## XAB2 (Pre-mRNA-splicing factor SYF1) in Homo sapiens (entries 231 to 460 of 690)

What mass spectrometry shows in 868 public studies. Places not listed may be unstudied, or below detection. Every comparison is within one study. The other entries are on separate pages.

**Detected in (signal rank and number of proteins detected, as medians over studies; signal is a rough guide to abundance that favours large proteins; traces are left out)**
• LUHMES cells; no. 1800 of 4700 (2 studies, 1400 to 2200)
• T47D cells; no. 1900 of 5200 (6 studies, 1200 to 2600)
• HPAC cells; no. 2100 of 6100 (1 study)
• HCT116 cells; no. 2000 of 5700 (28 studies, middle half 1700 to 2400)
• MelJuSo cells; no. 1900 of 5000 (2 studies, 1700 to 2100)
• mobilized peripheral blood CD34+ cells; no. 2400 of 8300 (1 study)
• SK-OV-3 cells; no. 1900 of 4800 (1 study)
• thymus; no. 1500 of 3100 (1 study)
• A549-ACE2 cells; no. 2000 of 5700 (3 studies, 1200 to 2900)
• KMS-34 cells; no. 1800 of 4700 (1 study)
• HFFF-TERT fibroblasts; no. 2200 of 6900 (2 studies, 1600 to 2900)
• OPM-2 cells; no. 2400 of 8100 (1 study)
• Caco-2 cells; no. 1900 of 5200 (5 studies, 1500 to 2800)
• A375R cells; no. 2000 of 5600 (1 study)
• double-positive cells; no. 2000 of 5800 (1 study)
• A375 cells; no. 2100 of 5900 (12 studies, middle half 1400 to 2600)
• MCF-7 cells; no. 2200 of 6400 (20 studies, middle half 1500 to 2700)
• brain organoids (Homo sapiens with Oropouche virus); no. 2000 of 5200 (1 study)
• hESC-derived organoids; no. 2300 of 7200 (1 study)
• H1792 cells; no. 1500 of 2900 (1 study)
• HaCaT cells (Homo sapiens with Human alphaherpesvirus 1); no. 2100 of 5800 (1 study)
• neurons; no. 2100 of 5800 (1 study)
• Expi293F cells; no. 1600 of 3400 (1 study)
• T2 cells; no. 1900 of 4700 (1 study)
• HFFF-TERT fibroblasts (Homo sapiens with Vaccinia virus); no. 2300 of 6900 (2 studies, 1500 to 3000)
• hCMEC/D3 cells; no. 2000 of 5500 (2 studies, 2000 to 2100)
• MEG-01 cells; no. 2300 of 7300 (2 studies, 2000 to 2700)
• A549-ACE2 cells (Homo sapiens with Severe acute respiratory syndrome coronavirus 2); no. 2100 of 5700 (3 studies, 1500 to 2900)
• H9 embryonic stem cells; no. 1900 of 4600 (1 study)
• UM-UC-3 cells; no. 1800 of 4100 (2 studies, 990 to 2600)
• Huh1 cells; no. 2100 of 5900 (2 studies, 1600 to 2600)
• SUP-T1 cells; no. 1500 of 3100 (1 study)
• peripheral blood leukocytes; no. 1800 of 4100 (1 study)
• LPS141 cells; no. 2300 of 6600 (1 study)
• low-grade serous ovarian cancer cells; no. 1600 of 3400 (1 study)
• LP-1 cells; no. 2500 of 8100 (1 study)
• BE(2)-C cells; no. 2100 of 5400 (2 studies, 1900 to 2200)
• EA.hy926 cells; no. 2500 of 7900 (2 studies, 2400 to 2600)
• HT-29 cells; no. 2400 of 7100 (6 studies, 1400 to 3700)
• neural stem cells; no. 2600 of 8400 (2 studies, 2000 to 3100)
• MDA-MB-231 cells; no. 2000 of 5100 (27 studies, middle half 1700 to 2500)
• A549 cells (Homo sapiens with Influenza B virus); no. 2100 of 5300 (1 study)
• SCC61 cells; no. 1600 of 3300 (1 study)
• iPSC-derived astrocytes (Homo sapiens with JC polyomavirus); no. 2500 of 7600 (1 study)
• leukemic stem/progenitor cells; no. 2500 of 7800 (1 study)
• RD cells; no. 2500 of 7700 (2 studies, 1200 to 3800)
• CD8+ T cells; no. 1500 of 2800 (2 studies)
• hTERT RPE-1 cells; no. 2500 of 7800 (2 studies, 2300 to 2700)
• EBC-1 cells; no. 2400 of 7100 (1 study)
• RPMI-8226 cells; no. 2200 of 6200 (2 studies, 1800 to 2700)
• urothelial cells (Homo sapiens with BK polyomavirus); no. 2500 of 7500 (1 study)
• HEK293T cells; no. 2200 of 5700 (36 studies, middle half 1900 to 2900)
• OVCAR-3 cells; no. 2700 of 8700 (2 studies, 1400 to 3900)
• mammary xenograft tumor (Homo sapiens with Mus musculus); no. 2600 of 8100 (1 study)
• Ewing sarcoma xenograft tumors (Homo sapiens with Mus musculus); no. 2100 of 5600 (1 study)
• QBI-293 cells; no. 2400 of 7000 (1 study)
• urothelial cells; no. 2500 of 7500 (1 study)
• iPSC-derived myoblasts; no. 2200 of 5700 (1 study)
• KARPAS-45 cells; no. 1700 of 3400 (1 study)
• SaOS-2 cells; no. 2100 of 5400 (2 studies, 1700 to 2500)
• HepAD38 cells; no. 1900 of 4400 (1 study)
• foreskin fibroblasts; no. 2500 of 7200 (1 study)
• LNCaP cells; no. 2300 of 6300 (5 studies, 940 to 2800)
• OMM2.3 cells; no. 1700 of 3300 (1 study)
• CHP-212 cells; no. 1300 of 1900 (1 study)
• cerebral organoids; no. 2300 of 6100 (6 studies, 1600 to 3100)
• pelvis; no. 2200 of 5400 (1 study)
• HPB-ALL cells; no. 1700 of 3200 (1 study)
• PEER cells; no. 1700 of 3400 (1 study)
• RPTEC/TERT1 cells; no. 1900 of 4000 (1 study)
• vertebra bone marrow; no. 2200 of 5400 (1 study)
• urothelial tumor cells; no. 1800 of 3700 (1 study)
• breast; no. 2300 of 5900 (1 study)
• P12-ICHIKAWA cells; no. 1800 of 3300 (1 study)
• astrocytes (Homo sapiens with Human immunodeficiency virus 1 with Severe acute respiratory syndrome coronavirus 2); no. 2300 of 5600 (1 study)
• conventional CD4+ T cells; no. 1700 of 3000 (1 study)
• HepG2 cells; no. 2400 of 6200 (19 studies, middle half 1700 to 3300)
• SEM cells; no. 2800 of 8100 (1 study)
• OE33 cells; no. 2100 of 4600 (2 studies, 1600 to 2500)
• THP-1 macrophages (Homo sapiens with Vaccinia virus); no. 2600 of 7200 (1 study)
• peripheral blood mononuclear cells; no. 2400 of 6100 (4 studies, 1200 to 3500)
• iPS cells; no. 2600 of 7100 (2 studies, 1600 to 3600)
• ERα-CALUX cells; no. 2100 of 4700 (1 study)
• pelvis bone marrow; no. 2300 of 5500 (1 study)
• AsPC-1 cells; no. 2300 of 5300 (2 studies, 1900 to 2600)
• colon organoids; no. 2700 of 7500 (1 study)
• glioblastoma stem cells; no. 1700 of 2900 (2 studies, 1200 to 2200)
• DLD-1 cells; no. 2300 of 5600 (6 studies, 1100 to 4000)
• MV4-11 cells; no. 2500 of 6300 (6 studies, 1000 to 3500)
• LOUCY cells; no. 1900 of 3600 (1 study)
• monocytes; no. 1800 of 3400 (2 studies, 1400 to 2200)
• AML cells; no. 2400 of 5800 (4 studies, 2200 to 2600)
• T cells; no. 2000 of 4200 (6 studies, 910 to 2400)
• iPSC-derived retinal pigment epithelium; no. 2700 of 7600 (1 study)
• Panc-1 cells; no. 2600 of 6600 (5 studies, 1700 to 4100)
• Caco-2 cells (Homo sapiens with Severe acute respiratory syndrome coronavirus 2); no. 2200 of 5100 (4 studies, 2100 to 2500)
• LX-2 cells; no. 2700 of 7300 (2 studies, 2300 to 3100)
• lung microvascular endothelial cells; no. 2100 of 4600 (1 study)
• breast cell lines; no. 1500 of 2300 (1 study)
• induced neurons; no. 2800 of 7600 (3 studies, 2600 to 3500)
• AML blasts; no. 2400 of 5800 (2 studies, 1600 to 3200)
• fibroblasts (Homo sapiens with human cytomegalovirus); no. 2600 of 6600 (1 study)
• liver spheroids; no. 2500 of 5900 (1 study)
• kidney tubular epithelial cells; no. 3100 of 9200 (1 study)
• Hs 578T cells; no. 2400 of 5600 (2 studies)
• pancreatic stellate cells; no. 2100 of 4200 (1 study)
• astrocytes; no. 2400 of 5600 (1 study)
• A549 cells; no. 2600 of 6500 (23 studies, middle half 1800 to 3200)
• ventricular zone; no. 1600 of 2600 (1 study)
• HPNE cells; no. 2300 of 4900 (1 study)
• brain microvascular endothelial cells; no. 2300 of 5100 (4 studies, 2100 to 2600)
• iPSC-derived microglia; no. 2600 of 6700 (2 studies, 2200 to 3100)
• LN-229 cells; no. 1700 of 2900 (1 study)
• astrocytes (Homo sapiens with Severe acute respiratory syndrome coronavirus 2); no. 2400 of 5600 (1 study)
• OKF6/TERT1 cells; no. 2100 of 4100 (1 study)
• MFM223 and MDA-MB-231 cells; no. 2700 of 6900 (1 study)
• HMy2.C1R cells; no. 2800 of 7700 (1 study)
• luminal progenitor cells; no. 2500 of 5800 (1 study)
• BJ-5ta cells; no. 2600 of 6400 (1 study)
• iPSC-derived neurons; no. 2600 of 6300 (4 studies, 2000 to 3200)
• keratinocytes; no. 2100 of 4200 (2 studies, 2000 to 2300)
• Ishikawa cells; no. 2400 of 5400 (2 studies, 2100 to 2700)
• SK-MEL-2 cells; no. 2600 of 6600 (1 study)
• testis; no. 2500 of 5700 (1 study)
• HK-2 cells; no. 2200 of 4600 (2 studies, 1400 to 3000)
• kidney cortex; no. 2600 of 6200 (1 study)
• LS174T cells; no. 2300 of 4700 (2 studies)
• blood neutrophils; no. 2300 of 5000 (1 study)
• synovial membrane; no. 2800 of 7000 (1 study)
• regulatory T cells; no. 1800 of 3100 (1 study)
• SW1463 cells; no. 3100 of 8600 (1 study)
• epidermis; no. 1700 of 2600 (1 study)
• BT-474 cells; no. 2600 of 5800 (4 studies, 1400 to 3600)
• midbrain organoids; no. 2600 of 6300 (1 study)
• cortical plate; no. 1700 of 2600 (1 study)
• aortic endothelial cells; no. 3100 of 8600 (1 study)
• WM239A cells; no. 2800 of 7200 (1 study)
• diffuse intrinsic pontine glioma cells; no. 1700 of 2600 (1 study)
• pluripotent stem cells; no. 2500 of 5600 (1 study)
• pancreatic islets; no. 2600 of 5800 (2 studies, 1500 to 3700)
• HSC-6 cells; no. 1900 of 3200 (1 study)
• MNT-1 cells; no. 2600 of 5800 (2 studies, 2300 to 2800)
• CCRF-CEM cells; no. 2100 of 3600 (1 study)
• A2780 cells; no. 2900 of 7300 (3 studies, 2200 to 3100)
• CD3+ T cells; no. 1900 of 3100 (1 study)
• DKFZ-BT40 cells; no. 2600 of 5600 (1 study)
• brain endothelial cells; no. 3100 of 8500 (1 study)
• SK-BR-3 cells; no. 2600 of 5700 (2 studies, 1900 to 3300)
• Calu-3 cells; no. 3000 of 7400 (2 studies, 2300 to 3600)
• kidney tubulointerstitium; no. 2800 of 6800 (1 study)
• melanoma; no. 2900 of 7300 (3 studies, 2500 to 3400)
• lentoid bodies; no. 3200 of 8700 (1 study)
• iPSC-derived macrophages; no. 2900 of 7200 (2 studies, 2300 to 3500)
• MOLT-16 cells; no. 2000 of 3400 (1 study)
• metastatic pancreatic ductal adenocarcinoma tumor; no. 2900 of 7000 (1 study)
• MRC-5 cells; no. 2400 of 4700 (2 studies, 1800 to 2900)
• HK-2 cells (Homo sapiens with Severe acute respiratory syndrome coronavirus 2); no. 2300 of 4300 (1 study)
• SW480 cells; no. 2900 of 6900 (7 studies, 1700 to 3200)
• DU145 cells; no. 2700 of 6200 (2 studies, 2600 to 2900)
• AC16 cells; no. 2800 of 6500 (2 studies, 2300 to 3300)
• SQ20B cells; no. 2000 of 3200 (1 study)
• HEK293T cells (Homo sapiens with Severe acute respiratory syndrome coronavirus 2); no. 2500 of 5200 (1 study)
• intestine; no. 1800 of 2600 (1 study)
• pancreatic tumor; no. 3200 of 8200 (2 studies, 3000 to 3300)
• chronic lymphocytic leukemia cells; no. 2200 of 3800 (3 studies, 1800 to 2400)
• PNT1A cells; no. 2600 of 5300 (1 study)
• mesenchymal stem cells; no. 2900 of 6900 (2 studies, 2700 to 3200)
• Caki-1 cells; no. 2100 of 3400 (1 study)
• PC-3 cells; no. 2900 of 6900 (7 studies, 1400 to 3700)
• umbilical vein endothelial cells; no. 2700 of 5900 (2 studies, 1900 to 3600)
• neural stem cell spheroids; no. 1800 of 2600 (1 study)
• cholangiocytes; no. 3100 of 7500 (1 study)
• A1847 cells; no. 2400 of 4400 (1 study)
• placenta barrier model; no. 3000 of 7000 (1 study)
• pericytes; no. 2900 of 6500 (1 study)
• bone marrow plasma cells; no. 2500 of 4900 (2 studies, 2400 to 2600)
• A549-ACE2 cells (Homo sapiens with Severe acute respiratory syndrome-related coronavirus); no. 2700 of 5700 (1 study)
• HUVEC-CS cells; no. 2800 of 5900 (1 study)
• SW48 cells; no. 2100 of 3400 (1 study)
• lung tumor; no. 3000 of 6800 (2 studies, 2700 to 3300)
• iPSC-derived endothelial cells; no. 3000 of 6700 (1 study)
• HSB-2 cells; no. 2100 of 3300 (1 study)
• telencephalic organoids; no. 2800 of 5900 (1 study)
• CuFi-5 cells; no. 2200 of 3700 (1 study)
• myotubes; no. 2500 of 4800 (1 study)
• colorectal cancer organoids; no. 2900 of 6300 (2 studies, 1800 to 4100)
• MRC-5 cells (Homo sapiens with Simian adenovirus Y25 with Severe acute respiratory syndrome coronavirus 2); no. 2800 of 5900 (1 study)
• adrenal gland; no. 3100 of 6900 (2 studies, 2300 to 3800)
• kidney tubules; no. 2600 of 5000 (1 study)
• patient-derived glioblastoma cells; no. 2400 of 4100 (1 study)
• tonsil; no. 2600 of 5000 (1 study)
• DKFZ-BT66 cells; no. 2800 of 5700 (1 study)
• JHOC-5 cells; no. 3100 of 6900 (2 studies, 2700 to 3400)
• esophagus; no. 2900 of 5900 (2 studies, 2500 to 3200)
• NT2-D1 cells; no. 2600 of 4800 (1 study)
• skull bone marrow; no. 2500 of 4300 (1 study)
• NCI-H2030 cells; no. 2800 of 5600 (2 studies)
• HUVEC; no. 3000 of 6500 (5 studies, 2700 to 3800)
• cancer-associated fibroblasts; no. 3100 of 6700 (2 studies, 2500 to 3600)
• glioblastoma cells; no. 3000 of 6400 (5 studies, 2100 to 3800)
• iPSC-derived cardiomyocytes; no. 3000 of 6400 (4 studies, 2200 to 4000)
• cortical organoids; no. 2600 of 4900 (3 studies, 2400 to 3000)
• HFF-1 cells (Homo sapiens with Human betaherpesvirus 5); no. 2700 of 5100 (1 study)
• pancreatic duct-like organoids; no. 2700 of 5200 (2 studies)
• SK-N-BE(2)-C cells; no. 2600 of 4700 (1 study)
• H4 cells; no. 2700 of 5100 (1 study)
• kidney organoids; no. 2400 of 3800 (2 studies, 1900 to 2800)
• lung endothelial cells; no. 3500 of 8500 (1 study)
• EGI-1 cells; no. 2900 of 5800 (1 study)
• ovarian tumor; no. 3300 of 7300 (3 studies, 2500 to 4200)
• HCT-15 cells; no. 2800 of 5400 (1 study)
• blastocyst; no. 2900 of 5800 (1 study)
• lung adenocarcinoma cells; no. 3300 of 7100 (2 studies, 1100 to 5400)
• 2-cell embryo; no. 3000 of 6100 (1 study)
• HEL cells; no. 2900 of 5500 (1 study)
• SK-N-SH cells (Homo sapiens with Japanese encephalitis virus); no. 2200 of 3200 (1 study)
• HEK293A cells; no. 2600 of 4400 (1 study)
• iPSC-derived cortical neurons; no. 2900 of 5500 (2 studies, 2700 to 3000)
• JSQ-3 cells; no. 2200 of 3300 (1 study)
• hematopoietic stem cells; no. 2300 of 3500 (1 study)
• MCF10A cells; no. 3300 of 7200 (5 studies, 1700 to 4400)
• H460 cells; no. 3100 of 6500 (1 study)
• kidney endothelial cells; no. 3600 of 8500 (1 study)
• pericytes (Homo sapiens with Severe acute respiratory syndrome coronavirus 2); no. 3200 of 6500 (1 study)
• MO3.13 cells; no. 2200 of 3200 (1 study)
• iPSC-derived astrocytes; no. 3200 of 6800 (4 studies, 1400 to 4400)
• cardiac endothelial cells; no. 3600 of 8400 (1 study)
• C3A cells; no. 2300 of 3400 (1 study)
• valve interstitial cells; no. 3400 of 7600 (1 study)
• SNU-387 cells; no. 3100 of 6300 (2 studies)